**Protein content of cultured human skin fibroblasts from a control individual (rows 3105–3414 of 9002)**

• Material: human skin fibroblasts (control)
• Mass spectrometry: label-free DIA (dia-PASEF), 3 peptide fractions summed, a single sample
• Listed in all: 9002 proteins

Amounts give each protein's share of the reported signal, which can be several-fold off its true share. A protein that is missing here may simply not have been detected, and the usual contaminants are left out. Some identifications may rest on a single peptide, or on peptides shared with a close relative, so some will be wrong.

• TIMM8B (Mitochondrial import inner membrane translocase subunit Tim8 B) [Q9Y5J9] | 14 ppm
• ADK (Adenosine kinase) [P55263] | 14 ppm
• FBXO30 (F-box only protein 30) [Q8TB52] | 14 ppm
• UBR7 (Putative E3 ubiquitin-protein ligase UBR7) [Q8N806] | 14 ppm
• NUDT18 (8-oxo-dGDP phosphatase NUDT18) [Q6ZVK8] | 14 ppm
• YTHDC1 (YTH domain-containing family protein) [J3QR07] | 14 ppm
• SLC25A11 (Mitochondrial 2-oxoglutarate/malate carrier protein) [Q02978] | 14 ppm
• FLT1 (Vascular endothelial growth factor receptor 1) [P17948] | 14 ppm
• THSD4 (Thrombospondin type-1 domain-containing protein 4) [Q6ZMP0] | 14 ppm
• SGTB (Small glutamine-rich tetratricopeptide repeat-containing protein beta) [Q96EQ0] | 14 ppm
• MTX2 (Metaxin-2) [O75431] | 14 ppm
• COL16A1 (Collagen alpha-1(XVI) chain) [Q07092] | 14 ppm
• CYTH2 (Cytohesin-2) [Q99418] | 14 ppm
• MIA2 (Melanoma inhibitory activity protein 2) [Q96PC5] | 14 ppm
• PDE12 (2',5'-phosphodiesterase 12) [Q6L8Q7] | 14 ppm
• LYSMD2 (LysM and putative peptidoglycan-binding domain-containing protein 2) [Q8IV50] | 14 ppm
• STAM2 (Signal transducing adapter molecule 2) [O75886] | 14 ppm
• ZZEF1 (Zinc finger ZZ-type and EF-hand domain-containing protein 1) [O43149] | 14 ppm
• SRGAP1 (SLIT-ROBO Rho GTPase-activating protein 1) [Q7Z6B7] | 14 ppm
• ANK2 (Ankyrin-2) [Q01484] | 14 ppm
• ZFP36L1 (mRNA decay activator protein ZFP36L1) [Q07352] | 14 ppm
• LRRC57 (Leucine-rich repeat-containing protein 57) [Q8N9N7] | 14 ppm
• SMAP1 (Stromal membrane-associated protein 1) [Q8IYB5] | 14 ppm
• ARL6IP4 (ADP-ribosylation factor-like protein 6-interacting protein 4) [Q66PJ3] | 14 ppm
• GTF2A1 (Transcription initiation factor IIA subunit 1) [P52655] | 14 ppm
• GPR107 (Protein GPR107) [Q5VW38] | 14 ppm
• PSTPIP2 (Proline-serine-threonine phosphatase-interacting protein 2) [Q9H939] | 14 ppm
• IFI35 (Interferon-induced 35 kDa protein) [P80217] | 14 ppm
• PARD3 (Partitioning defective 3 homolog) [Q8TEW0] | 14 ppm
• LIX1L (LIX1-like protein) [Q8IVB5] | 14 ppm
• TIMM44 (Mitochondrial import inner membrane translocase subunit TIM44) [O43615] | 14 ppm
• NECAP1 (Adaptin ear-binding coat-associated protein 1) [Q8NC96] | 14 ppm
• PIGK (GPI-anchor transamidase) [Q92643] | 14 ppm
• ZC3H11A (Zinc finger CCCH domain-containing protein 11A) [O75152] | 14 ppm
• PHIP (PH-interacting protein) [Q8WWQ0] | 14 ppm
• TRIM11 (E3 ubiquitin-protein ligase TRIM11) [Q96F44] | 14 ppm
• MRPL48 (Large ribosomal subunit protein mL48) [Q96GC5] | 14 ppm
• CBLB (E3 ubiquitin-protein ligase CBL-B) [Q13191] | 13 ppm
• FAM114A2 (Protein FAM114A2) [Q9NRY5] | 13 ppm
• GCDH (Glutaryl-CoA dehydrogenase, mitochondrial) [Q92947] | 13 ppm
• ALDH3A1 (Aldehyde dehydrogenase, dimeric NADP-preferring) [P30838] | 13 ppm
• SYTL2 (Synaptotagmin-like protein 2) [Q9HCH5] | 13 ppm
• TSFM (Elongation factor Ts, mitochondrial) [P43897] | 13 ppm
• DNAJC10 (DnaJ homolog subfamily C member 10) [Q8IXB1] | 13 ppm
• AHR (Aryl hydrocarbon receptor) [P35869] | 13 ppm
• ARLN (Sarcoplasmic/endoplasmic reticulum calcium ATPase regulator ARLN) [Q8WVX3] | 13 ppm
• PDE5A (cGMP-specific 3',5'-cyclic phosphodiesterase) [O76074] | 13 ppm
• ARHGAP35 (Rho GTPase-activating protein 35) [Q9NRY4] | 13 ppm
• VPS26B (Vacuolar protein sorting-associated protein 26B) [Q4G0F5] | 13 ppm
• CEP131 (Centrosomal protein of 131 kDa) [Q9UPN4] | 13 ppm
• ROCK1 (Rho-associated protein kinase 1) [Q13464] | 13 ppm
• GPSM1 (G-protein-signaling modulator 1) [A0A0A0MSK4] | 13 ppm
• PSMF1 (Proteasome inhibitor PI31 subunit) [Q92530] | 13 ppm
• RNF25 (E3 ubiquitin-protein ligase RNF25) [Q96BH1] | 13 ppm
• SDR39U1 (Epimerase family protein SDR39U1) [Q9NRG7] | 13 ppm
• KIRREL1 (Kin of IRRE-like protein 1) [Q96J84] | 13 ppm
• TMEM43 (Transmembrane protein 43) [Q9BTV4] | 13 ppm
• PPP1R3G (Protein phosphatase 1 regulatory subunit 3G) [B7ZBB8] | 13 ppm
• CSDE1 (Cold shock domain-containing protein E1) [O75534] | 13 ppm
• POLA2 (DNA polymerase alpha subunit B) [Q14181] | 13 ppm
• ALDH3B1 (Aldehyde dehydrogenase family 3 member B1) [P43353] | 13 ppm
• RIGI (Antiviral innate immune response receptor RIG-I) [O95786] | 13 ppm
• ATP2C1 (Calcium-transporting ATPase type 2C member 1) [P98194] | 13 ppm
• SYNJ2BP-COX16 (Cytochrome c oxidase assembly protein COX16 homolog, mitochondrial) [A0A087WYV9] | 13 ppm
• SLC9A1 (Sodium/hydrogen exchanger 1) [P19634] | 13 ppm
• AFAP1 (Actin filament-associated protein 1) [Q8N556] | 13 ppm
• STT3A (Dolichyl-diphosphooligosaccharide--protein glycosyltransferase subunit STT3A) [P46977] | 13 ppm
• SMC3 (Structural maintenance of chromosomes protein 3) [Q9UQE7] | 13 ppm
• PHACTR4 (Phosphatase and actin regulator 4) [Q8IZ21] | 13 ppm
• TBC1D15 (TBC1 domain family member 15) [Q8TC07] | 13 ppm
• TAF6 (Transcription initiation factor TFIID subunit 6) [P49848] | 13 ppm
• PPP1R11 (E3 ubiquitin-protein ligase PPP1R11) [O60927] | 13 ppm
• CEP44 (Centrosomal protein of 44 kDa) [Q9C0F1] | 13 ppm
• KIF11 (Kinesin-like protein KIF11) [P52732] | 13 ppm
• HDDC2 (5'-deoxynucleotidase HDDC2) [Q7Z4H3] | 13 ppm
• BDH2 (Dehydrogenase/reductase SDR family member 6) [Q9BUT1] | 13 ppm
• NEK6 (Serine/threonine-protein kinase Nek6) [Q9HC98] | 13 ppm
• MAP4K5 (Mitogen-activated protein kinase kinase kinase kinase 5) [Q9Y4K4] | 13 ppm
• NUTM2D/NUTM2A (NUT family member 2D) [Q5VT03] | 13 ppm
• ADD2 (Beta-adducin) [P35612] | 13 ppm
• ARMCX1 (Armadillo repeat-containing X-linked protein 1) [Q9P291] | 13 ppm
• XPC (DNA repair protein complementing XP-C cells) [Q01831] | 13 ppm
• SMAP (Small acidic protein) [O00193] | 13 ppm
• RWDD1 (RWD domain-containing protein 1) [Q9H446] | 13 ppm
• TOP2A (DNA topoisomerase 2-alpha) [P11388] | 13 ppm
• EXOSC2 (Exosome complex component RRP4) [Q13868] | 13 ppm
• BNIP1 (Vesicle transport protein SEC20) [Q12981] | 13 ppm
• FARS2 (Phenylalanine--tRNA ligase, mitochondrial) [O95363] | 13 ppm
• L3HYPDH (Trans-3-hydroxy-L-proline dehydratase) [Q96EM0] | 13 ppm
• RBM10 (RNA-binding protein 10) [P98175] | 13 ppm
• WDR70 (WD repeat-containing protein 70) [Q9NW82] | 13 ppm
• VTI1B (Vesicle transport through interaction with t-SNAREs homolog 1B) [Q9UEU0] | 13 ppm
• SOS1 (Son of sevenless homolog 1) [Q07889] | 13 ppm
• PSMB8 (Proteasome subunit beta type-8) [P28062] | 13 ppm
• GATAD2A (Transcriptional repressor p66-alpha) [Q86YP4] | 13 ppm
• RPUSD2 (Pseudouridylate synthase RPUSD2) [Q8IZ73] | 13 ppm
• CC2D1B (Coiled-coil and C2 domain-containing protein 1B) [Q5T0F9] | 13 ppm
• DTNBP1 (Dysbindin) [Q96EV8] | 13 ppm
• ADPGK (ADP-dependent glucokinase) [Q9BRR6] | 13 ppm
• BRD2 (Bromodomain-containing protein 2) [P25440] | 13 ppm
• PXDC1 (PX domain-containing protein 1) [Q5TGL8] | 13 ppm
• OAS3 (2'-5'-oligoadenylate synthase 3) [Q9Y6K5] | 13 ppm
• PPP3CA (Protein phosphatase 3 catalytic subunit alpha) [Q08209] | 13 ppm
• SHROOM3 (Protein Shroom3) [Q8TF72] | 13 ppm
• QSOX1 (Sulfhydryl oxidase 1) [O00391] | 13 ppm
• COG8 (Conserved oligomeric Golgi complex subunit 8) [Q96MW5] | 13 ppm
• CLEC16A (Protein CLEC16A) [Q2KHT3] | 13 ppm
• BET1L (BET1-like protein) [Q9NYM9] | 13 ppm
• NEDD4 (E3 ubiquitin-protein ligase NEDD4) [P46934] | 13 ppm
• IMPA1 (Inositol monophosphatase 1) [P29218] | 13 ppm
• BICD2 (Protein bicaudal D homolog 2) [Q8TD16] | 13 ppm
• SELENOO (Protein adenylyltransferase SelO, mitochondrial) [Q9BVL4] | 13 ppm
• GMPPB (Mannose-1-phosphate guanylyltransferase catalytic subunit beta) [Q9Y5P6] | 13 ppm
• AUH (Methylglutaconyl-CoA hydratase, mitochondrial) [Q13825] | 13 ppm
• DPF2 (Zinc finger protein ubi-d4) [Q92785] | 13 ppm
• USE1 (Vesicle transport protein USE1) [Q9NZ43] | 13 ppm
• TRIQK (Triple QxxK/R motif-containing protein) [Q629K1] | 13 ppm
• PIGH (Phosphatidylinositol glycan anchor biosynthesis class H) [H0YLD0] | 13 ppm
• PPCS (Phosphopantothenate--cysteine ligase) [Q9HAB8] | 13 ppm
• F10 (Coagulation factor X) [P00742] | 13 ppm
• DNAJC17 (DnaJ homolog subfamily C member 17) [Q9NVM6] | 13 ppm
• ELP2 (Elongator complex protein 2) [Q6IA86] | 13 ppm
• EMC7 (Endoplasmic reticulum membrane protein complex subunit 7) [Q9NPA0] | 13 ppm
• STAT2 (Signal transducer and activator of transcription 2) [P52630] | 13 ppm
• LRRC15 (Leucine-rich repeat-containing protein 15) [Q8TF66] | 13 ppm
• AASS (Alpha-aminoadipic semialdehyde synthase, mitochondrial) [Q9UDR5] | 13 ppm
• NAXD (ATP-dependent (S)-NAD(P)H-hydrate dehydratase) [Q8IW45] | 13 ppm
• COL11A1 (Collagen alpha-1(XI) chain) [P12107] | 13 ppm
• PTPRM (Receptor-type tyrosine-protein phosphatase mu) [P28827] | 13 ppm
• SHTN1 (Shootin-1) [A0MZ66] | 13 ppm
• GPAA1 (GPI-anchor transamidase component GPAA1) [A0A994J3S1] | 13 ppm
• SEMA3C (Semaphorin-3C) [Q99985] | 13 ppm
• MARK2 (Serine/threonine-protein kinase MARK2) [Q7KZI7] | 13 ppm
• DCXR (L-xylulose reductase) [Q7Z4W1] | 13 ppm
• FBXL8 (F-box/LRR-repeat protein 8) [Q96CD0] | 13 ppm
• PTGFRN (Prostaglandin F2 receptor negative regulator) [Q9P2B2] | 13 ppm
• ADNP (Activity-dependent neuroprotector homeobox protein) [Q9H2P0] | 13 ppm
• MAP2 (Microtubule-associated protein) [A0A024R3Z1] | 13 ppm
• SMC1A (Structural maintenance of chromosomes protein 1A) [Q14683] | 13 ppm
• PCDHGA9 (Protocadherin gamma-A9) [Q9Y5G4] | 13 ppm
• LCMT1 (Leucine carboxyl methyltransferase 1) [Q9UIC8] | 13 ppm
• ARPIN (Arpin) [Q7Z6K5] | 13 ppm
• TOX4 (TOX high mobility group box family member 4) [O94842] | 13 ppm
• TBCD (Tubulin-specific chaperone D) [Q9BTW9] | 13 ppm
• PTS (6-pyruvoyl tetrahydrobiopterin synthase) [Q03393] | 13 ppm
• RTCA (RNA 3'-terminal phosphate cyclase) [O00442] | 13 ppm
• VPS28 (Vacuolar protein sorting-associated protein 28 homolog) [Q9UK41] | 13 ppm
• AGO3 (Protein argonaute-3) [Q9H9G7] | 13 ppm
• TRIM56 (E3 ubiquitin-protein ligase TRIM56) [Q9BRZ2] | 13 ppm
• ABCF3 (ATP-binding cassette sub-family F member 3) [Q9NUQ8] | 13 ppm
• PTPN9 (Tyrosine-protein phosphatase non-receptor type 9) [P43378] | 13 ppm
• PGM2L1 (Glucose 1,6-bisphosphate synthase) [Q6PCE3] | 13 ppm
• NAGA (Alpha-N-acetylgalactosaminidase) [P17050] | 13 ppm
• UBE4A (Ubiquitin conjugation factor E4 A) [Q14139] | 13 ppm
• COA4 (Cytochrome c oxidase assembly factor 4 homolog, mitochondrial) [Q9NYJ1] | 13 ppm
• TMEM11 (Transmembrane protein 11, mitochondrial) [P17152] | 13 ppm
• CASP6 (Caspase-6) [P55212] | 13 ppm
• APBB1IP (Amyloid beta A4 precursor protein-binding family B member 1-interacting protein) [Q7Z5R6] | 13 ppm
• ALDH3A2 (Aldehyde dehydrogenase family 3 member A2) [P51648] | 13 ppm
• GPKOW (G-patch domain and KOW motifs-containing protein) [Q92917] | 13 ppm
• TTC28 (Tetratricopeptide repeat protein 28) [Q96AY4] | 13 ppm
• NFATC4 (Nuclear factor of activated T-cells, cytoplasmic 4) [Q14934] | 13 ppm
• DUSP12 (Dual specificity protein phosphatase 12) [Q9UNI6] | 13 ppm
• POLR2C (DNA-directed RNA polymerase II subunit RPB3) [P19387] | 13 ppm
• FGD4 (FYVE, RhoGEF and PH domain-containing protein 4) [Q96M96] | 13 ppm
• OGFR (Opioid growth factor receptor) [Q9NZT2] | 13 ppm
• MTREX (Exosome RNA helicase MTR4) [P42285] | 13 ppm
• IL17RA (Interleukin-17 receptor A) [Q96F46] | 13 ppm
• RGMB (Repulsive guidance molecule B) [Q6NW40] | 13 ppm
• ZNF579 (Zinc finger protein 579) [Q8NAF0] | 13 ppm
• AK6 (Adenylate kinase isoenzyme 6) [Q9Y3D8] | 13 ppm
• ARHGAP24 (Rho GTPase-activating protein 24) [Q8N264] | 13 ppm
• HSPA14 (Heat shock 70 kDa protein 14) [Q0VDF9] | 13 ppm
• MAN1A2 (Mannosyl-oligosaccharide 1,2-alpha-mannosidase IB) [O60476] | 13 ppm
• NEDD1 (Protein NEDD1) [Q8NHV4] | 13 ppm
• ADAM10 (Disintegrin and metalloproteinase domain-containing protein 10) [O14672] | 13 ppm
• KATNAL1 (Katanin p60 ATPase-containing subunit A-like 1) [Q9BW62] | 13 ppm
• SYF2 (Pre-mRNA-splicing factor SYF2) [O95926] | 13 ppm
• ALG11 (GDP-Man:Man(3)GlcNAc(2)-PP-Dol alpha-1,2-mannosyltransferase) [Q2TAA5] | 13 ppm
• QPRT (Nicotinate-nucleotide pyrophosphorylase [carboxylating]) [Q15274] | 13 ppm
• CEPT1 (Choline/ethanolaminephosphotransferase 1) [Q9Y6K0] | 13 ppm
• DMD (Dystrophin) [P11532] | 12 ppm
• MICALL2 (MICAL-like protein 2) [Q8IY33] | 12 ppm
• FYCO1 (FYVE and coiled-coil domain-containing protein 1) [Q9BQS8] | 12 ppm
• TMEM87A (Transmembrane protein 87A) [Q8NBN3] | 12 ppm
• HTRA1 (Serine protease HTRA1) [Q92743] | 12 ppm
• ARNT (Aryl hydrocarbon receptor nuclear translocator) [P27540] | 12 ppm
• ARHGEF40 (Rho guanine nucleotide exchange factor 40) [Q8TER5] | 12 ppm
• TRAF4 (TNF receptor-associated factor 4) [Q9BUZ4] | 12 ppm
• DIDO1 (Death-inducer obliterator 1) [Q9BTC0] | 12 ppm
• NADK2 (NAD kinase 2, mitochondrial) [Q4G0N4] | 12 ppm
• KIF3A (Kinesin-like protein KIF3A) [Q9Y496] | 12 ppm
• TIMM29 (Mitochondrial import inner membrane translocase subunit Tim29) [Q9BSF4] | 12 ppm
• DHX36 (ATP-dependent DNA/RNA helicase DHX36) [Q9H2U1] | 12 ppm
• STRN (Striatin) [O43815] | 12 ppm
• EXOG (Nuclease EXOG, mitochondrial) [Q9Y2C4] | 12 ppm
• RBFOX2 (RNA binding protein fox-1 homolog 2) [O43251] | 12 ppm
• EXOC3 (Exocyst complex component 3) [O60645] | 12 ppm
• CLPX (ATP-dependent clpX-like chaperone, mitochondrial) [O76031] | 12 ppm
• IGFBP6 (Insulin-like growth factor-binding protein 6) [P24592] | 12 ppm
• ECI2 (Enoyl-CoA delta isomerase 2) [O75521] | 12 ppm
• ANKZF1 (tRNA endonuclease ANKZF1) [Q9H8Y5] | 12 ppm
• GBF1 (Golgi-specific brefeldin A-resistance guanine nucleotide exchange factor 1) [Q92538] | 12 ppm
• SLC9A7 (Sodium/hydrogen exchanger 7) [Q96T83] | 12 ppm
• ZC3H4 (Zinc finger CCCH domain-containing protein 4) [Q9UPT8] | 12 ppm
• NME3 (Nucleoside diphosphate kinase 3) [Q13232] | 12 ppm
• CCDC71 (Coiled-coil domain-containing protein 71) [Q8IV32] | 12 ppm
• BICD1 (Protein bicaudal D homolog 1) [Q96G01] | 12 ppm
• EOGT (EGF domain-specific O-linked N-acetylglucosamine transferase) [Q5NDL2] | 12 ppm
• CDK1 (Cyclin-dependent kinase 1) [P06493] | 12 ppm
• BCL7A (B-cell CLL/lymphoma 7 protein family member A) [Q4VC05] | 12 ppm
• SPRY4 (Protein sprouty homolog 4) [Q9C004] | 12 ppm
• HSF1 (Heat shock factor protein 1) [Q00613] | 12 ppm
• KBTBD11 (Kelch repeat and BTB domain-containing protein 11) [O94819] | 12 ppm
• OSBPL8 (Oxysterol-binding protein-related protein 8) [Q9BZF1] | 12 ppm
• VTI1A (Vesicle transport through interaction with t-SNAREs homolog 1A) [Q96AJ9] | 12 ppm
• TRPV2 (Transient receptor potential cation channel subfamily V member 2) [Q9Y5S1] | 12 ppm
• TECPR2 (Tectonin beta-propeller repeat-containing protein 2) [O15040] | 12 ppm
• MRPL18 (Large ribosomal subunit protein uL18m) [Q9H0U6] | 12 ppm
• MAN2A1 (Alpha-mannosidase 2) [Q16706] | 12 ppm
• FKBP1B (FK506 binding protein 1B, 12.6 kDa, isoform CRA_c) [G5E9U6] | 12 ppm
• FBXO4 (F-box only protein 4) [Q9UKT5] | 12 ppm
• OSBPL3 (Oxysterol-binding protein-related protein 3) [Q9H4L5] | 12 ppm
• CWC15 (Spliceosome-associated protein CWC15 homolog) [Q9P013] | 12 ppm
• MAPK9 (Mitogen-activated protein kinase 9) [P45984] | 12 ppm
• PTPA (Serine/threonine-protein phosphatase 2A activator) [Q15257] | 12 ppm
• SGPL1 (Sphingosine-1-phosphate lyase 1) [O95470] | 12 ppm
• TMEM63A (Mechanosensitive cation channel TMEM63A) [O94886] | 12 ppm
• NRAS (GTPase NRas) [P01111] | 12 ppm
• BRCC3 (Lys-63-specific deubiquitinase BRCC36) [P46736] | 12 ppm
• CDR2 (Cerebellar degeneration-related protein 2) [Q01850] | 12 ppm
• SCO2 (Protein SCO2 homolog, mitochondrial) [O43819] | 12 ppm
• PARP1 (Poly [ADP-ribose] polymerase 1) [P09874] | 12 ppm
• DPP9 (Dipeptidyl peptidase 9) [Q86TI2] | 12 ppm
• LMF2 (Lipase maturation factor 2) [Q9BU23] | 12 ppm
• CHMP6 (Charged multivesicular body protein 6) [Q96FZ7] | 12 ppm
• PPP1R2 (Protein phosphatase 1 regulatory inhibitor subunit 2) [E7EMN6] | 12 ppm
• CYCS (Cytochrome c) [P99999] | 12 ppm
• VCPIP1 (Deubiquitinating protein VCPIP1) [Q96JH7] | 12 ppm
• NR2C2AP (Nuclear receptor 2C2-associated protein) [Q86WQ0] | 12 ppm
• AMBRA1 (Activating molecule in BECN1-regulated autophagy protein 1) [Q9C0C7] | 12 ppm
• RABGEF1 (Rab5 GDP/GTP exchange factor) [Q9UJ41] | 12 ppm
• IRAK4 (Interleukin-1 receptor-associated kinase 4) [Q9NWZ3] | 12 ppm
• PLCD3 (1-phosphatidylinositol 4,5-bisphosphate phosphodiesterase delta-3) [Q8N3E9] | 12 ppm
• TBC1D13 (TBC1 domain family member 13) [Q9NVG8] | 12 ppm
• MAFG (Transcription factor MafG) [O15525] | 12 ppm
• PPP6C (Serine/threonine-protein phosphatase 6 catalytic subunit) [O00743] | 12 ppm
• CYLD (Ubiquitin carboxyl-terminal hydrolase CYLD) [Q9NQC7] | 12 ppm
• ERBIN (Erbin) [Q96RT1] | 12 ppm
• SOAT1 (Sterol O-acyltransferase 1) [P35610] | 12 ppm
• SMAD2 (Mothers against decapentaplegic homolog 2) [Q15796] | 12 ppm
• MMP2 (72 kDa type IV collagenase) [P08253] | 12 ppm
• BCL2L1 (Bcl-2-like protein 1) [Q07817] | 12 ppm
• ZC3H13 (Zinc finger CCCH domain-containing protein 13) [Q5T200] | 12 ppm
• GAS1 (Growth arrest-specific protein 1) [P54826] | 12 ppm
• RNF181 (E3 ubiquitin-protein ligase RNF181) [Q9P0P0] | 12 ppm
• LTBP2 (Latent-transforming growth factor beta-binding protein 2) [Q14767] | 12 ppm
• PRKD1 (Serine/threonine-protein kinase D1) [Q15139] | 12 ppm
• SACM1L (Phosphatidylinositol-3-phosphatase SAC1) [Q9NTJ5] | 12 ppm
• NTM (Neurotrimin) [Q9P121] | 12 ppm
• LSM2 (U6 snRNA-associated Sm-like protein LSm2) [Q9Y333] | 12 ppm
• LSM1 (U6 snRNA-associated Sm-like protein LSm1) [O15116] | 12 ppm
• STXBP6 (Syntaxin-binding protein 6) [Q8NFX7] | 12 ppm
• SRA1 (Steroid receptor RNA activator 1) [Q9HD15] | 12 ppm
• OPLAH (5-oxoprolinase) [O14841] | 12 ppm
• MPV17 (Mitochondrial inner membrane protein Mpv17) [P39210] | 12 ppm
• DDA1 (DET1- and DDB1-associated protein 1) [Q9BW61] | 12 ppm
• CIP2A (Protein CIP2A) [Q8TCG1] | 12 ppm
• CAMK2A (Calcium/calmodulin-dependent protein kinase type II subunit alpha) [Q9UQM7] | 12 ppm
• ZNF428 (Zinc finger protein 428) [Q96B54] | 12 ppm
• CHAMP1 (Chromosome alignment-maintaining phosphoprotein 1) [Q96JM3] | 12 ppm
• MGA (MAX gene-associated protein) [Q8IWI9] | 12 ppm
• FYN (Tyrosine-protein kinase Fyn) [P06241] | 12 ppm
• RPS6KA4 (Ribosomal protein S6 kinase alpha-4) [O75676] | 12 ppm
• RAB14 (Ras-related protein Rab-14) [P61106] | 12 ppm
• THOC7 (THO complex subunit 7) [Q6I9Y2] | 12 ppm
• DPYD (Dihydropyrimidine dehydrogenase [NADP(+)]) [Q12882] | 12 ppm
• YRDC (Threonylcarbamoyl-AMP synthase) [Q86U90] | 12 ppm
• ACTL6A (Actin-like protein 6A) [O96019] | 12 ppm
• SNIP1 (Smad nuclear-interacting protein 1) [Q8TAD8] | 12 ppm
• NKRF (NF-kappa-B-repressing factor) [A0A8I5KX72] | 12 ppm
• PRKG2 (cGMP-dependent protein kinase 2) [Q13237] | 12 ppm
• UBE2Q1 (Ubiquitin-conjugating enzyme E2 Q1) [Q7Z7E8] | 12 ppm
• ATP9A (Probable phospholipid-transporting ATPase IIA) [O75110] | 12 ppm
• COX20 (Cytochrome c oxidase assembly protein COX20, mitochondrial) [Q5RI15] | 12 ppm
• GMPPA (Mannose-1-phosphate guanylyltransferase regulatory subunit alpha) [Q96IJ6] | 12 ppm
• TNPO3 (Transportin-3) [Q9Y5L0] | 12 ppm
• PRKCD (Protein kinase C delta type) [Q05655] | 12 ppm
• C1orf122 (Uncharacterized protein C1orf122) [Q6ZSJ8] | 12 ppm
• PTPRF (Receptor-type tyrosine-protein phosphatase F) [P10586] | 12 ppm
• WIPI2 (WD repeat domain phosphoinositide-interacting protein 2) [Q9Y4P8] | 12 ppm
• HECTD3 (E3 ubiquitin-protein ligase HECTD3) [Q5T447] | 12 ppm
• RPL26L1 (Ribosomal protein uL24-like) [Q9UNX3] | 12 ppm
• CPOX (Oxygen-dependent coproporphyrinogen-III oxidase, mitochondrial) [P36551] | 12 ppm
• JAM3 (Junctional adhesion molecule C) [Q9BX67] | 12 ppm
• CD55 (Complement decay-accelerating factor) [P08174] | 12 ppm
• COX19 (Cytochrome c oxidase assembly protein COX19) [Q49B96] | 12 ppm
• TBC1D2B (TBC1 domain family member 2B) [Q9UPU7] | 12 ppm
• NBAS (NBAS subunit of NRZ tethering complex) [A2RRP1] | 12 ppm
• ITPR3 (Inositol 1,4,5-trisphosphate-gated calcium channel ITPR3) [Q14573] | 12 ppm
• MRPL14 (Large ribosomal subunit protein uL14m) [Q6P1L8] | 12 ppm
• PRRX2 (Paired mesoderm homeobox protein 2) [Q99811] | 12 ppm
• TLE4 (Transducin-like enhancer protein 4) [Q04727] | 12 ppm
• RAB6B (Ras-related protein Rab-6B) [Q9NRW1] | 12 ppm
• CDC42EP2 (Cdc42 effector protein 2) [O14613] | 12 ppm
• UBA3 (NEDD8-activating enzyme E1 catalytic subunit) [Q8TBC4] | 12 ppm
• COX7C (Cytochrome c oxidase subunit 7C, mitochondrial) [P15954] | 12 ppm
• MRPL34 (Large ribosomal subunit protein bL34m) [Q9BQ48] | 12 ppm
• MACIR (Macrophage immunometabolism regulator) [Q96GV9] | 12 ppm
• LAYN (Layilin) [Q6UX15] | 12 ppm